Proteins in extracellular vesicles from cultured Paracoccidioides brasiliensis Pb18 yeasts [1-329 of 658]

Paracoccidioides brasiliensis is a thermally dimorphic fungus that causes paracoccidioidomycosis, a granulomatous systemic mycosis of Latin America. Yeasts of strain Pb18, kept by subculture on Fava Netto medium at 37 °C and used as the inoculum for mouse infections, were grown. Extracellular vesicles were collected from the culture by differential centrifugation, filtration and ultracentrifugation at 100,000 g, and their proteins were analysed.

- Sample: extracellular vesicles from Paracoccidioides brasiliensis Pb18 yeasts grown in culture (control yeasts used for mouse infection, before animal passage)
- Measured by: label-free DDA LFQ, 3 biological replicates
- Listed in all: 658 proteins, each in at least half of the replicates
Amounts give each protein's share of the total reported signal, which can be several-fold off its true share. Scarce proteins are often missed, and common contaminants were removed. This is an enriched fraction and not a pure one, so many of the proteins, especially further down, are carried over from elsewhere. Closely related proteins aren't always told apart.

Gene	Protein	Share (%)	Seen in
PADG_03856	Ribosomal protein L15	2	3/3
PADG_00324	Catalase	2	3/3
PADG_07715	Hsp90-like protein	1.9	3/3
PADG_05081	Aldehyde dehydrogenase	1.8	3/3
PADG_12077	Actin	1.8	3/3
PADG_00692	Elongation factor 1-alpha	1.8	3/3
PADG_04374	UTP--glucose-1-phosphate uridylyltransferase	1.6	3/3
PADG_07524	Nucleoside diphosphate kinase	1.5	3/3
PADG_02735	Proteasome subunit alpha type	1.5	3/3
PADG_01407	40S ribosomal protein	1.5	3/3
PADG_01278	Pyruvate kinase	1.5	3/3
PADG_02411	Glyceraldehyde-3-phosphate dehydrogenase	1.4	3/3
PADG_06313	40S ribosomal protein S18	1.3	3/3
PADG_03825	NAD-specific glutamate dehydrogenase	1.3	3/3
PADG_08125	Elongation factor 2	1	3/3
PADG_03680	Proteasome subunit beta	1	3/3
PADG_08369	Hsp60-like protein	0.99	3/3
PADG_04516	Glutamate dehydrogenase	0.92	3/3
PADG_08118	Hsp72-like protein	0.87	3/3
PADG_00255	3-hydroxyacyl-[acyl-carrier-protein] dehydratase	0.86	3/3
PADG_05338	60S ribosomal protein L18-B	0.85	3/3
PADG_02785	Hsp88-like protein	0.85	3/3
PADG_00615	Proteasome subunit alpha type	0.84	3/3
PADG_04059	2-phosphoglycerate dehydratase	0.81	3/3
PADG_04440	14_3_3 domain-containing protein	0.8	3/3
PADG_00254	3-oxoacyl-[acyl-carrier-protein] reductase	0.8	3/3
PADG_06290	PROTEASOME_ALPHA_1 domain-containing protein	0.78	3/3
PADG_05822	Pyridoxal 5-phosphate synthase (glutamine hydrolyzing)	0.78	3/3
PADG_05883	60S ribosomal protein L25	0.77	3/3
PADG_04106	60S ribosomal protein L11	0.75	3/3
PADG_04848	60S ribosomal protein L8	0.74	3/3
PADG_02900	Tubulin beta chain	0.73	3/3
PADG_00888	Citrulline--aspartate ligase	0.73	3/3
PADG_02652	RRM domain-containing protein	0.68	3/3
PADG_05893	Nucleosome assembly protein	0.67	3/3
PADG_02249	60S ribosomal protein L2	0.66	3/3
PADG_04810	GTP-binding nuclear protein	0.65	3/3
PADG_00612	60S ribosomal protein L27	0.61	3/3
PADG_04993	ATP citrate synthase	0.6	3/3
PADG_08602	40S ribosomal protein S2	0.59	3/3
PADG_01886	Adenosylhomocysteinase	0.58	3/3
PADG_07460	Aspartyl aminopeptidase	0.57	3/3
PADG_02446	60S acidic ribosomal protein P2	0.56	3/3
PADG_00128	Tubulin alpha chain	0.55	3/3
PADG_06265	Elongation factor 1-gamma	0.53	3/3
PADG_07190	Proteasome subunit alpha type-2	0.51	3/3
PADG_08442	Proteasome subunit alpha type	0.5	3/3
PADG_12253	60S ribosomal protein L3	0.5	3/3
RPS1	Small ribosomal subunit protein eS1	0.49	3/3
PADG_11227	60S ribosomal protein L13	0.49	3/3
PADG_11379	60S ribosomal protein L5	0.49	3/3
PADG_03873	60S ribosomal protein L20	0.47	3/3
PADG_11128	AAA domain-containing protein	0.47	3/3
PADG_12365	40S ribosomal protein S8	0.46	3/3
PADG_03982	PROTEASOME_ALPHA_1 domain-containing protein	0.46	3/3
PADG_03095	Thioredoxin domain-containing protein	0.45	3/3
PADG_05721	Ribos_L4_asso_C domain-containing protein	0.45	3/3
PADG_05714	Septin-type G domain-containing protein	0.44	3/3
PADG_03326	40S ribosomal protein S9	0.44	3/3
PADG_01026	60S ribosomal protein L43	0.44	3/3
PADG_05947	Nicotinate-nucleotide pyrophosphorylase [carboxylating]	0.43	3/3
PADG_04288	Uncharacterized protein	0.43	3/3
PADG_04103	Pyruvate carboxylase	0.42	3/3
PADG_04099	5-aminoimidazole-4-carboxamide ribonucleotide formyltransferase	0.42	3/3
PADG_06838	40S ribosomal protein S5	0.41	3/3
PADG_03192	Proteasome component PUP2	0.41	3/3
PADG_02988	Chromosome disjunction protein 3	0.4	3/3
PADG_04076	Proteasome subunit beta	0.39	3/3
PADG_07907	Pyruvate decarboxylase	0.38	3/3
PADG_04402	60S ribosomal protein L34-A	0.38	3/3
PADG_04030	60S acidic ribosomal protein P0	0.37	3/3
PADG_07615	Cellulase domain-containing protein	0.36	3/3
PADG_08466	Homogentisate 1,2-dioxygenase	0.36	3/3
PADG_04604	Transketolase	0.36	3/3
PADG_04148	Alpha-mannosidase	0.36	3/3
PADG_03967	Proteasome endopeptidase complex	0.35	3/3
PADG_04828	Adenylosuccinate lyase	0.35	3/3
PADG_05032	CS domain-containing protein	0.35	3/3
PADG_02145	Alpha-1,4 glucan phosphorylase	0.34	3/3
PADG_11904	Ribosomal protein L19	0.34	3/3
PADG_00514	60S ribosomal protein L16	0.33	3/3
PADG_01896	Phosphoglycerate kinase	0.33	3/3
PADG_01426	MR_MLE domain-containing protein	0.33	3/3
PADG_00714	Pyruvate decarboxylase	0.33	3/3
PADG_07803	60S ribosomal protein L12	0.33	3/3
PADG_03727	Proteasome endopeptidase complex	0.33	3/3
PADG_01677	Acetyl-coenzyme A synthetase	0.33	3/3
PADG_05778	Glycogen [starch] synthase	0.33	3/3
PADG_01654	40S ribosomal protein S6	0.33	3/3
PADG_04056	14-3-3 family protein epsilon	0.32	3/3
PADG_04730	Alpha-NAC	0.32	3/3
PADG_07420	Transaldolase	0.32	3/3
PADG_00354	40S ribosomal protein S17	0.32	3/3
PADG_08087	Proteasome subunit beta	0.31	3/3
PADG_05798	SsDNA binding protein	0.31	3/3
PADG_08238	40S ribosomal protein S26	0.31	3/3
PADG_00333	40S ribosomal protein S16	0.3	3/3
PADG_04686	Gln-synt_C domain-containing protein	0.3	3/3
RPS0	Small ribosomal subunit protein uS2	0.3	3/3
PADG_04067	Proteasome subunit beta	0.3	3/3
PADG_08328	5-methyltetrahydropteroyltriglutamate--homocysteine S-methyltransferase	0.3	3/3
PADG_02888	60S ribosomal protein L6	0.29	3/3
PADG_12076	Actin	0.29	3/3
PADG_00878	Isoleucyl-tRNA synthetase	0.28	3/3
PADG_00451	Glucose-6-phosphate isomerase	0.28	3/3
PADG_03651	6-phosphogluconate dehydrogenase, decarboxylating	0.27	3/3
PADG_04213	Tyrosinase copper-binding domain-containing protein	0.26	3/3
PADG_12426	1,4-alpha-glucan-branching enzyme	0.25	3/3
PADG_03315	40S ribosomal protein S4	0.25	3/3
PADG_07749	NAD(P)H:quinone oxidoreductase, type IV	0.25	3/3
PADG_02569	Yeast cell wall synthesis Kre9/Knh1-like N-terminal domain-containing protein	0.25	3/3
PADG_01267	40S ribosomal protein S11	0.25	3/3
PADG_03325	60S ribosomal protein L21-A	0.24	3/3
PADG_03984	D-fructose-6-phosphate amidotransferase	0.24	3/3
PADG_11711	RNA helicase	0.24	3/3
PADG_03076	26S proteasome regulatory subunit RPN2	0.23	3/3
PADG_04709	Isocitrate lyase	0.23	3/3
PADG_04718	2-methylcitrate dehydratase	0.23	3/3
PADG_01427	40S ribosomal protein S12	0.23	3/3
PADG_02887	RPN13_C domain-containing protein	0.21	3/3
PADG_02764	Thioredoxin-like fold domain-containing protein	0.21	3/3
PADG_05085	Multifunctional fusion protein	0.21	3/3
PADG_00637	Arginase	0.2	3/3
PADG_04100	Clathrin heavy chain	0.2	3/3
PADG_00875	Pentafunctional AROM polypeptide	0.2	3/3
PADG_05111	Serine hydroxymethyltransferase	0.2	3/3
PADG_03959	Actin-related protein 2/3 complex subunit	0.2	3/3
PADG_06301	Imidazoleglycerol-phosphate dehydratase	0.19	3/3
PADG_11832	60S ribosomal protein L31	0.19	3/3
VPS10	Vacuolar protein sorting/targeting protein 10	0.19	3/3
PADG_06726	60S ribosomal protein L17	0.19	3/3
PADG_02828	Ribosomal protein	0.19	3/3
PADG_04588	60S ribosomal protein L22	0.19	3/3
PADG_04379	STI1 domain-containing protein	0.19	3/3
PADG_00422	RRM domain-containing protein	0.18	3/3
PADG_00192	ATP-dependent 6-phosphofructokinase	0.18	3/3
PADG_04449	60S ribosomal protein L23	0.17	3/3
PADG_08265	Methionine aminopeptidase 2	0.17	3/3
PADG_04065	60S ribosomal protein L36	0.17	3/3
PADG_03735	AB hydrolase-1 domain-containing protein	0.17	3/3
PADG_03708	Thiamine thiazole synthase	0.17	3/3
PADG_07733	Arp2/3 complex 34 kDa subunit	0.17	3/3
PADG_11982	Vacuolar protein sorting-associated protein 1	0.17	3/3
PADG_07685	40S ribosomal protein	0.17	3/3
PADG_04603	Spermidine synthase	0.17	3/3
PADG_01483	Isocitrate lyase	0.16	3/3
PADG_00051	26S protease regulatory subunit 7	0.16	3/3
PADG_03965	Proteasome subunit beta	0.16	3/3
PADG_00942	40S ribosomal protein S7	0.16	3/3
NIP1	Eukaryotic translation initiation factor 3 subunit C	0.15	3/3
PADG_02761	Hsp75-like protein	0.15	3/3
PADG_07930	Actin-related protein 2/3 complex subunit 4	0.15	3/3
PADG_04934	RRM domain-containing protein	0.15	3/3
PADG_04034	Chaperone DnaJ	0.15	3/3
PADG_07884	Polyadenylate-binding protein	0.15	3/3
PADG_02296	Eukaryotic translation initiation factor 3 subunit F	0.15	3/3
PADG_07819	GH16 domain-containing protein	0.14	3/3
PADG_04315	40S ribosomal protein S24	0.14	3/3
PADG_01486	Gluconate 5-dehydrogenase	0.14	3/3
PADG_01372	Mannitol-1-phosphate 5-dehydrogenase	0.14	3/3
PADG_03149	Aminopeptidase	0.14	3/3
PADG_08503	Phosphoenolpyruvate carboxykinase (ATP)	0.14	3/3
PADG_05560	26S proteasome regulatory subunit RPN1	0.13	3/3
PADG_02636	AAA domain-containing protein	0.13	3/3
PADG_03781	60S ribosomal protein L30	0.13	3/3
PADG_00335	40S ribosomal protein S14	0.13	3/3
PADG_03778	60S ribosomal protein L10-A	0.13	3/3
PADG_08386	Glycos_transf_1 domain-containing protein	0.13	3/3
PADG_01479	Gamma-glutamyltransferase	0.13	3/3
PADG_08054	Malate dehydrogenase	0.13	3/3
PADG_04307	RRM domain-containing protein	0.13	3/3
PADG_00171	L-lactate dehydrogenase (cytochrome)	0.13	3/3
PADG_04866	S10_plectin domain-containing protein	0.12	3/3
TIF32	Eukaryotic translation initiation factor 3 subunit A	0.12	3/3
PADG_04690	V-SNARE coiled-coil homology domain-containing protein	0.12	3/3
PADG_08019	Glycogen debranching enzyme	0.12	3/3
PADG_05939	60S ribosomal protein L27a	0.12	3/3
PADG_08406	O-acetylhomoserine (Thiol)-lyase	0.12	3/3
PADG_03943	Phosphomannomutase	0.12	3/3
PADG_00080	Eukaryotic translation initiation factor 3 subunit D	0.12	3/3
PADG_05109	Phosphoglycerate mutase (2,3-diphosphoglycerate-independent)	0.11	3/3
PADG_04522	Homoserine kinase	0.11	3/3
PADG_05904	Dihydrolipoyllysine-residue succinyltransferase	0.11	3/3
PADG_05907	Histone H2B	0.11	2/3
PADG_02484	Valyl-tRNA synthetase	0.11	3/3
AMPP	Probable Xaa-Pro aminopeptidase P	0.11	3/3
PADG_01406	Phenylalanyl-tRNA synthetase beta subunit	0.11	3/3
PADG_06319	Glutamate decarboxylase	0.11	3/3
PADG_04710	Citrate synthase	0.11	3/3
PADG_08234	T-complex protein 1 subunit eta	0.11	3/3
PADG_11413	Ribosomal_L6 domain-containing protein	0.11	3/3
PADG_05855	SGL domain-containing protein	0.1	3/3
PADG_06488	PPIase cyclophilin-type domain-containing protein	0.1	3/3
PADG_11950	RanBD1 domain-containing protein	0.1	3/3
MET3	Sulfate adenylyltransferase	0.1	3/3
PADG_01367	Coatomer subunit beta	0.1	3/3
PADG_04949	Threonyl-tRNA synthetase	0.1	3/3
PADG_07213	Acetyltransferase component of pyruvate dehydrogenase complex	0.1	3/3
PADG_06680	40S ribosomal protein S22	0.1	3/3
PADG_03395	Assimilatory sulfite reductase (NADPH)	0.1	3/3
PADG_03580	Beta-lactamase domain-containing protein	0.1	3/3
PRT1	Eukaryotic translation initiation factor 3 subunit B	0.099	3/3
PADG_01387	60S ribosomal protein L7	0.098	3/3
PADG_00599	26S protease regulatory subunit 6A	0.098	3/3
PADG_00668	Fructose-bisphosphate aldolase	0.098	3/3
PADG_07924	60S ribosomal protein L24	0.095	3/3
PADG_01190	Protein YIP	0.095	3/3
PADG_04249	Isocitrate dehydrogenase	0.095	3/3
PADG_00656	Non-histone chromosomal protein 6	0.094	2/3
PADG_03522	S-methyl-5-thioadenosine phosphorylase	0.094	3/3
PADG_11423	Insulysin	0.093	3/3
PADG_04510	Ribonucleoside-diphosphate reductase	0.093	3/3
PADG_06353	Transmembrane 9 superfamily member	0.092	3/3
PADG_01652	HECT-type E3 ubiquitin transferase	0.091	3/3
PADG_05538	Actin-related protein 3	0.09	3/3
PADG_04241	Coatomer subunit alpha	0.088	3/3
PADG_05783	(2E,6E)-farnesyl diphosphate synthase	0.088	3/3
PADG_02063	Pyruvate dehydrogenase (Acetyl-transferring) E1 component, alpha subunit	0.088	3/3
PADG_00765	Hsp98-like protein	0.088	3/3
PADG_07950	Phosphotransferase	0.087	3/3
PADG_04175	Inorganic diphosphatase	0.086	3/3
PADG_03546	Importin N-terminal domain-containing protein	0.085	3/3
PADG_02967	PH domain-containing protein	0.085	3/3
PADG_06202	NodB homology domain-containing protein	0.085	2/3
PADG_06048	40S ribosomal protein S27	0.085	3/3
PADG_00342	Eukaryotic translation initiation factor 3 subunit L	0.084	3/3
PADG_06546	Aminopeptidase	0.083	3/3
PADG_00760	Autophagy-related protein 27	0.083	2/3
PADG_00995	Ubiquitin-40S ribosomal protein S27a	0.083	3/3
PADG_06756	Histidine biosynthesis trifunctional protein	0.082	3/3
PADG_05896	D-3-phosphoglycerate dehydrogenase	0.082	3/3
PADG_06906	Triosephosphate isomerase	0.082	3/3
PADG_06289	TIGR00730 family protein	0.082	2/3
PADG_08391	Plasma membrane ATPase	0.081	3/3
PADG_07582	Phenylalanine--tRNA ligase	0.08	3/3
PADG_08069	FACT complex subunit	0.08	3/3
PADG_07416	Probable endonuclease LCL3	0.079	3/3
PADG_00300	26S protease regulatory subunit 8	0.078	3/3
PADG_08342	GTP-binding protein ypt1	0.078	3/3
PADG_06249	Glutamine--tRNA ligase	0.077	3/3
PADG_02343	MYG1 protein	0.077	3/3
PADG_12324	40S ribosomal protein S19	0.077	3/3
PADG_04672	ATP-dependent RNA helicase SUB2	0.077	3/3
PADG_01114	Importin subunit alpha	0.076	3/3
TIF34	Eukaryotic translation initiation factor 3 subunit I	0.076	3/3
PADG_06811	Amidase	0.076	3/3
PADG_08399	GTP-binding protein ypt3	0.076	3/3
PADG_01083	60S ribosomal protein L32	0.074	3/3
PADG_00424	Importin N-terminal domain-containing protein	0.074	3/3
PADG_07249	Coronin	0.073	3/3
PADG_08119	Fumarate hydratase	0.073	3/3
PADG_01404	Aspartate aminotransferase	0.073	3/3
PADG_03221	Peptidase_M3 domain-containing protein	0.072	3/3
PADG_05301	Cystathionine beta-synthase	0.072	3/3
PADG_00552	Vacuolar protein sorting-associated protein 35	0.072	3/3
PADG_01160	Eukaryotic translation initiation factor 3 subunit M	0.071	3/3
PADG_01558	Histidine--tRNA ligase	0.069	3/3
PADG_11275	Mitogen-activated protein kinase	0.069	3/3
PADG_04587	Glutathione peroxidase	0.067	3/3
PADG_12029	PCI domain-containing protein	0.067	3/3
PADG_08376	Aspartate-semialdehyde dehydrogenase	0.067	3/3
PADG_02125	Uncharacterized protein	0.067	3/3
PADG_08472	Lysine--tRNA ligase	0.067	3/3
PADG_07146	Pyrroline-5-carboxylate reductase	0.067	3/3
PADG_12229	AIR carboxylase	0.067	3/3
PADG_02101	Glutamine amidotransferase type-2 domain-containing protein	0.067	3/3
PADG_08589	t-SNARE coiled-coil homology domain-containing protein	0.066	3/3
PADG_01999	Small nuclear ribonucleoprotein Sm D3	0.066	2/3
PADG_04083	Protein-synthesizing GTPase	0.065	3/3
ALA1	Alanine--tRNA ligase	0.064	3/3
PADG_01867	HMG box domain-containing protein	0.064	3/3
PADG_01536	Glutamine synthetase	0.063	3/3
PADG_01615	Homocitrate synthase	0.062	3/3
PADG_07134	Histone H4	0.061	2/3
PADG_02456	cystathionine gamma-lyase	0.061	3/3
PADG_06382	acetyl-CoA C-acetyltransferase	0.061	3/3
PADG_02800	Adenylyl cyclase-associated protein	0.061	3/3
PADG_08387	Citrate synthase	0.06	3/3
PADG_11679	Proliferating cell nuclear antigen	0.06	3/3
PADG_00734	Urea carboxylase	0.06	3/3
PADG_04994	ATP citrate synthase	0.06	3/3
PADG_06336	Reticulon-like protein	0.059	3/3
PADG_04974	Serine/threonine-protein phosphatase	0.059	3/3
PADG_04032	Uroporphyrinogen decarboxylase	0.059	3/3
PADG_02833	ADP-ribosylation factor	0.058	3/3
PADG_00922	Uncharacterized protein	0.058	3/3
PADG_05118	Eukaryotic translation initiation factor 3 subunit K	0.058	3/3
PADG_01440	Mitochondrial thiamine pyrophosphate carrier 1	0.058	2/3
PADG_05034	RRM domain-containing protein	0.058	3/3
PADG_07105	Arginyl-tRNA synthetase	0.057	3/3
PADG_07609	Dihydroxy-acid dehydratase	0.057	3/3
PADG_06585	GMP synthase [glutamine-hydrolyzing]	0.057	3/3
PADG_01405	Protein phosphatase PP2A regulatory subunit A	0.057	3/3
PADG_05277	Serine hydroxymethyltransferase	0.056	3/3
PADG_00246	Pyruvate dehydrogenase E1 component subunit beta	0.056	3/3
PADG_06490	Formamidase	0.056	3/3
PADG_11132	Phosphoglucomutase	0.055	3/3
PADG_07585	Inosine-5-monophosphate dehydrogenase	0.055	3/3
PADG_02575	Carrier domain-containing protein	0.054	3/3
PADG_03424	UBA_e1_C domain-containing protein	0.053	3/3
PADG_00928	T-complex protein 1 subunit gamma	0.053	3/3
PADG_03871	Urea amidohydrolase	0.053	3/3
PADG_07014	Vesicular-fusion protein sec17	0.052	3/3
PADG_11652	K Homology domain-containing protein	0.052	3/3
PADG_06494	Dihydrolipoyl dehydrogenase	0.052	3/3
PADG_08468	4-hydroxyphenylpyruvate dioxygenase	0.052	3/3
PADG_05922	M20_dimer domain-containing protein	0.051	3/3
PADG_04619	Glutamine-dependent NAD(+) synthetase	0.051	3/3
PADG_03440	Prolyl-tRNA synthetase	0.051	3/3
PADG_03454	AA_permease domain-containing protein	0.05	3/3
PADG_01243	Rab GDP dissociation inhibitor	0.05	3/3
PADG_03278	Inositol-3-phosphate synthase	0.05	3/3
PADG_06180	MIF4G domain-containing protein	0.05	3/3
PADG_04107	U6 snRNA-associated Sm-like protein LSm6	0.049	3/3
PADG_03099	Aldedh domain-containing protein	0.049	3/3
PADG_03963	SHSP domain-containing protein	0.049	3/3
PADG_07946	Thioredoxin domain-containing protein	0.049	2/3
PADG_02022	Clathrin light chain	0.048	2/3
PADG_02592	Cytochrome b5 heme-binding domain-containing protein	0.048	3/3
PADG_01455	K Homology domain-containing protein	0.048	3/3
PADG_06681	Importin N-terminal domain-containing protein	0.047	3/3
PADG_06213	Phosphoserine transaminase	0.047	3/3
PADG_07070	Septin-type G domain-containing protein	0.046	3/3
PADG_01209	Probable enoyl-CoA hydratase, mitochondrial	0.046	3/3
PADG_01644	t-SNARE coiled-coil homology domain-containing protein	0.046	3/3
PEPP	Probable Xaa-Pro aminopeptidase PEPP	0.046	3/3
PADG_07558	Ubiquitinyl hydrolase 1	0.046	3/3
PADG_01703	V-type proton ATPase subunit a	0.046	3/3
PADG_07804	Protein transport protein SEC23	0.045	3/3

Ribosomal proteins, chaperones (Hsp90, Hsp70 and Hsp60 family members), glycolytic enzymes such as GAPDH, pyruvate kinase and enolase, and proteasome subunits rank highly, matching the cytosolic cargo commonly reported in fungal vesicle preparations. Catalase and the 14-3-3 protein, both discussed as virulence-associated in this fungus, are also among the more abundant proteins. Values are each protein's share of the total protein signal in the sample, not absolute amounts. Ultracentrifugation pellets can carry some non-vesicular material, so not every protein here is necessarily packaged inside vesicles.